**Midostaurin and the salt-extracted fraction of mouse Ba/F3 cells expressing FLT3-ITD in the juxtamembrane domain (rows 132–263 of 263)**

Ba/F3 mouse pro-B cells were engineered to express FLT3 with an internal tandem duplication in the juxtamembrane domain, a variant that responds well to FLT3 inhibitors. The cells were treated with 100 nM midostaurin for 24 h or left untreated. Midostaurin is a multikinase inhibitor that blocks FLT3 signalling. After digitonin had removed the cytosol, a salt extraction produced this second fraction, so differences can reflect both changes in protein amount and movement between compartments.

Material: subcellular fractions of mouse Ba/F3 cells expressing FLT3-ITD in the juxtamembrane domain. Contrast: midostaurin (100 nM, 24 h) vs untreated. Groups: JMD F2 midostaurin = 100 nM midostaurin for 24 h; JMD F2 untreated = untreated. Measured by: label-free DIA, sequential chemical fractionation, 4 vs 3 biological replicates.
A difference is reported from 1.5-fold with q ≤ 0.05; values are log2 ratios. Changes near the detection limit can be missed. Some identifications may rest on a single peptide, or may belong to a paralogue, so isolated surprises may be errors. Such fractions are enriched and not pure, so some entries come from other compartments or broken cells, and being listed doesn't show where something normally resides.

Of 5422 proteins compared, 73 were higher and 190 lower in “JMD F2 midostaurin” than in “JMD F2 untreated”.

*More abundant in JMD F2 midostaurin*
  Tpm3, Tropomyosin alpha-3 chain [+0.9, 4/4 agree, q=0.02]
  Tpd52, Tumor protein D52 [+0.9, 4/4 agree, q=0.04]
  Aff1, AF4/FMR2 family member 1 [+0.8, 4/4 agree, q=0.03]
  Epc1, Enhancer of polycomb homolog 1 [+0.8, 4/4 agree, q=0.05]
  Taldo1, Transaldolase [+0.8, 4/4 agree, q=0.02]
  Creb1, Cyclic AMP-responsive element-binding protein 1 [+0.8, 4/4 agree, q=0.02]
  Chmp5, Charged multivesicular body protein 5 [+0.8, 4/4 agree, q=0.05]
  Ccdc124, Coiled-coil domain-containing protein 124 [+0.8, 4/4 agree, q=0.05]
  Yars [+0.8, 4/4 agree, q=0.03]
  Inpp5d, Phosphatidylinositol 3,4,5-trisphosphate 5-phosphatase 1 [+0.8, 4/4 agree, q=0.03]
  Blmh, Bleomycin hydrolase [+0.7, 4/4 agree, q=0.04]
  Thap11, THAP domain-containing protein 11 [+0.7, 4/4 agree, q=0.03]
  Anxa5, Annexin A5 [+0.7, 4/4 agree, q=0.02]
  Zc3hc1, Zinc finger C3HC-type protein 1 [+0.7, 4/4 agree, q=0.05]
  Dffa, DNA fragmentation factor subunit alpha [+0.7, 4/4 agree, q=0.04]
  Fam49b [+0.6, 4/4 agree, q=0.05]
  Ap3d1, AP-3 complex subunit delta-1 [+0.6, 4/4 agree, q=0.05]

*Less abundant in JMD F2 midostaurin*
  Hip1, Huntingtin-interacting protein 1 [-1.5, 4/4 agree, q=0.01]
  Cluh, Clustered mitochondria protein homolog [-1.4, 4/4 agree, q=0.01]
  Cenpe, Centromere-associated protein E [-1.4, 4/4 agree, q=0.05]
  Samm50, Sorting and assembly machinery component 50 homolog [-1.4, 2/2 agree, q=0.04]
  Kif11, Kinesin-like protein KIF11 [-1.4, 4/4 agree, q=0.01]
  Ehd2, EH domain-containing protein 2 [-1.4, 4/4 agree, q=0.02]
  Aebp2, Zinc finger protein AEBP2 [-1.4, 4/4 agree, q=0.01]
  Rcor2, REST corepressor 2 [-1.4, 4/4 agree, q=0.03]
  Dlgap5, Disks large-associated protein 5 [-1.4, 4/4 agree, q=0.003]
  Cdca3, Cell division cycle-associated protein 3 [-1.4, 4/4 agree, q=0.03]
  Foxm1, Forkhead box protein M1 [-1.4, 4/4 agree, q=0.03]
  Brip1, Fanconi anemia group J protein homolog [-1.4, 4/4 agree, q=0.03]
  Cdk1, Cyclin-dependent kinase 1 [-1.4, 4/4 agree, q=0.002]
  Csde1, Cold shock domain-containing protein E1 [-1.3, 4/4 agree, q=0.01]
  Eif1, Eukaryotic translation initiation factor 1 [-1.3, 4/4 agree, q=0.02]
  Dhx33, ATP-dependent RNA helicase DHX33 [-1.3, 4/4 agree, q=0.02]
  Smarcad1, SWI/SNF-related matrix-associated actin-dependent regulator of chromatin subfamily A containing DEAD/H box 1 [-1.3, 4/4 agree, q=0.04]
  Mrfap1, MORF4 family-associated protein 1 [-1.3, 4/4 agree, q=0.02]
  Fosl2, Fos-related antigen 2 [-1.3, 4/4 agree, q=0.01]
  Ska1, SKA complex subunit 1 [-1.3, 4/4 agree, q=0.009]
  Mlh1, DNA mismatch repair protein Mlh1 [-1.3, 4/4 agree, q=0.02]
  Ndc80, Kinetochore protein NDC80 homolog [-1.3, 4/4 agree, q=0.02]
  Ticrr, Treslin [-1.3, 3/3 agree, q=0.04]
  Ppp2r5c, Serine/threonine-protein phosphatase 2A 56 kDa regulatory subunit gamma isoform [-1.3, 4/4 agree, q=0.03]
  Bend3, BEN domain-containing protein 3 [-1.2, 4/4 agree, q=0.04]
  Topbp1, DNA topoisomerase 2-binding protein 1 [-1.2, 4/4 agree, q=0.02]
  Lig1, DNA ligase 1 [-1.2, 4/4 agree, q=0.03]
  Nfatc2, Nuclear factor of activated T-cells, cytoplasmic 2 [-1.2, 4/4 agree, q=0.02]
  Hdlbp, Vigilin [-1.2, 4/4 agree, q=0.02]
  Nacc1, Nucleus accumbens-associated protein 1 [-1.2, 4/4 agree, q=0.03]
  Junb, Transcription factor JunB [-1.2, 4/4 agree, q=0.01]
  Racgap1, Rac GTPase-activating protein 1 [-1.2, 4/4 agree, q=0.02]
  Anapc2, Anaphase-promoting complex subunit 2 [-1.2, 4/4 agree, q=0.03]
  Anapc10, Anaphase-promoting complex subunit 10 [-1.2, 4/4 agree, q=0.02]
  Snap47, Synaptosomal-associated protein 47 [-1.2, 4/4 agree, q=0.03]
  Ntmt1, N-terminal Xaa-Pro-Lys N-methyltransferase 1 [-1.2, 4/4 agree, q=0.04]
  Strap, Serine-threonine kinase receptor-associated protein [-1.1, 4/4 agree, q=0.02]
  Chd1l, Chromodomain-helicase-DNA-binding protein 1-like [-1.1, 4/4 agree, q=0.03]
  Znf330, Zinc finger protein 330 [-1.1, 4/4 agree, q=0.02]
  Nuf2, Kinetochore protein Nuf2 [-1.1, 4/4 agree, q=0.02]
  Espl1, Separin [-1.1, 4/4 agree, q=0.02]
  Ska3, SKA complex subunit 3 [-1.1, 4/4 agree, q=0.01]
  Cdc20, Cell division cycle protein 20 homolog [-1.1, 4/4 agree, q=0.05]
  Kif23, Kinesin-like protein KIF23 [-1.1, 4/4 agree, q=0.04]
  Larp4, La-related protein 4 [-1.1, 4/4 agree, q=0.03]
  Ccnb2, G2/mitotic-specific cyclin-B2 [-1.1, 4/4 agree, q=0.03]
  Rnf168, E3 ubiquitin-protein ligase RNF168 [-1.1, 4/4 agree, q=0.05]
  Foxk1, Forkhead box protein K1 [-1.1, 4/4 agree, q=0.02]
  Tacc3, Transforming acidic coiled-coil-containing protein 3 [-1.1, 4/4 agree, q=0.03]
  Dnaja1, DnaJ homolog subfamily A member 1 [-1.1, 4/4 agree, q=0.03]
  Dut, Deoxyuridine 5'-triphosphate nucleotidohydrolase [-1.1, 4/4 agree, q=0.02]
  Nt5c3a, Cytosolic 5'-nucleotidase 3A [-1.1, 4/4 agree, q=0.02]
  Aen, Apoptosis-enhancing nuclease [-1.0, 4/4 agree, q=0.02]
  Cdc27, Cell division cycle protein 27 homolog [-1.0, 4/4 agree, q=0.03]
  Smarcal1, SWI/SNF-related matrix-associated actin-dependent regulator of chromatin subfamily A-like protein 1 [-1.0, 4/4 agree, q=0.03]
  Pola1, DNA polymerase alpha catalytic subunit [-1.0, 4/4 agree, q=0.03]
  Anapc1, Anaphase-promoting complex subunit 1 [-1.0, 4/4 agree, q=0.04]
  Myb, Transcriptional activator Myb [-1.0, 4/4 agree, q=0.02]
  Cdc23, Cell division cycle protein 23 homolog [-1.0, 4/4 agree, q=0.03]
  Eef1g, Elongation factor 1-gamma [-1.0, 4/4 agree, q=0.03]
  Nup153, Nuclear pore complex protein Nup153 [-1.0, 4/4 agree, q=0.04]
  Ipo4, Importin-4 [-1.0, 4/4 agree, q=0.02]
  Ckap5, Cytoskeleton-associated protein 5 [-1.0, 4/4 agree, q=0.02]
  Eif4a1, Eukaryotic initiation factor 4A-I [-1.0, 4/4 agree, q=0.03]
  Tmed4, Transmembrane emp24 domain-containing protein 4 [-1.0, 4/4 agree, q=0.03]
  Smad4, Mothers against decapentaplegic homolog 4 [-1.0, 4/4 agree, q=0.03]
  Suz12, Polycomb protein Suz12 [-0.9, 4/4 agree, q=0.05]
  Rpa2, Replication protein A 32 kDa subunit [-0.9, 4/4 agree, q=0.02]
  Sapcd2, Suppressor APC domain-containing protein 2 [-0.9, 4/4 agree, q=0.05]
  Haus4, HAUS augmin-like complex subunit 4 [-0.9, 4/4 agree, q=0.04]
  Itsn2, Intersectin-2 [-0.9, 4/4 agree, q=0.03]
  Nsmce2, E3 SUMO-protein ligase NSE2 [-0.9, 4/4 agree, q=0.02]
  Rpa1, Replication protein A 70 kDa DNA-binding subunit [-0.9, 4/4 agree, q=0.02]
  Pias4, E3 SUMO-protein ligase PIAS4 [-0.9, 4/4 agree, q=0.03]
  Ezh2, Histone-lysine N-methyltransferase EZH2 [-0.9, 4/4 agree, q=0.02]
  Pcgf6, Polycomb group RING finger protein 6 [-0.9, 4/4 agree, q=0.05]
  Arl1, ADP-ribosylation factor-like protein 1 [-0.9, 4/4 agree, q=0.04]
  Ogt, UDP-N-acetylglucosamine--peptide N-acetylglucosaminyltransferase 110 kDa subunit [-0.9, 4/4 agree, q=0.02]
  Smc5, Structural maintenance of chromosomes protein 5 [-0.9, 4/4 agree, q=0.02]
  Cul2, Cullin-2 [-0.9, 4/4 agree, q=0.03]
  Nmd3, 60S ribosomal export protein NMD3 [-0.9, 4/4 agree, q=0.03]
  Foxk2, Forkhead box protein K2 [-0.9, 4/4 agree, q=0.03]
  Nedd4, E3 ubiquitin-protein ligase NEDD4 [-0.8, 4/4 agree, q=0.02]
  Btk, Tyrosine-protein kinase BTK [-0.8, 4/4 agree, q=0.03]
  Cnbp, CCHC-type zinc finger nucleic acid binding protein [-0.8, 4/4 agree, q=0.02]
  Asna1 [-0.8, 4/4 agree, q=0.03]
  Arpp19, cAMP-regulated phosphoprotein 19 [-0.8, 4/4 agree, q=0.05]
  Rlim, E3 ubiquitin-protein ligase RLIM [-0.8, 4/4 agree, q=0.03]
  Kpnb1, Importin subunit beta-1 [-0.8, 4/4 agree, q=0.04]
  Spc24, Kinetochore protein Spc24 [-0.8, 4/4 agree, q=0.04]
  Nsmce1, Non-structural maintenance of chromosomes element 1 homolog [-0.8, 4/4 agree, q=0.03]
  Ddx49, Probable ATP-dependent RNA helicase DDX49 [-0.8, 4/4 agree, q=0.05]
  Kdm2a, Lysine-specific demethylase 2A [-0.8, 4/4 agree, q=0.03]
  Rrp1, Ribosomal RNA processing protein 1 homolog A [-0.8, 4/4 agree, q=0.05]
  Vars [-0.8, 4/4 agree, q=0.03]
  Rxrb, Retinoic acid receptor RXR-beta [-0.8, 4/4 agree, q=0.05]
  Parp1, Poly [ADP-ribose] polymerase 1 [-0.8, 4/4 agree, q=0.02]
  Rrp12, RRP12-like protein [-0.8, 4/4 agree, q=0.03]
  Chd8, Chromodomain-helicase-DNA-binding protein 8 [-0.8, 4/4 agree, q=0.05]
  Hsp90ab1, Heat shock protein HSP 90-beta [-0.8, 4/4 agree, q=0.03]
  Gon4l, GON-4-like protein [-0.8, 4/4 agree, q=0.04]
  Plec, Plectin [-0.8, 4/4 agree, q=0.02]
  Tmed10, Transmembrane emp24 domain-containing protein 10 [-0.8, 4/4 agree, q=0.03]
  Pcgf5, Polycomb group RING finger protein 5 [-0.8, 4/4 agree, q=0.05]
  Cdc16, Cell division cycle protein 16 homolog [-0.8, 4/4 agree, q=0.03]
  Ttf2, Transcription termination factor 2 [-0.7, 4/4 agree, q=0.05]
  Cog1, Conserved oligomeric Golgi complex subunit 1 [-0.7, 4/4 agree, q=0.05]
  Heatr3, HEAT repeat-containing protein 3 [-0.7, 4/4 agree, q=0.04]
  Faf1, FAS-associated factor 1 [-0.7, 4/4 agree, q=0.03]
  Gmps, GMP synthase [glutamine-hydrolyzing] [-0.7, 4/4 agree, q=0.03]
  Dis3, Exosome complex exonuclease RRP44 [-0.7, 4/4 agree, q=0.03]
  Eif4e, Eukaryotic translation initiation factor 4E [-0.7, 4/4 agree, q=0.03]
  Prim1, DNA primase small subunit [-0.7, 4/4 agree, q=0.04]
  Rangap1, Ran GTPase-activating protein 1 [-0.7, 4/4 agree, q=0.05]
  Polr1b, DNA-directed RNA polymerase I subunit RPA2 [-0.6, 4/4 agree, q=0.04]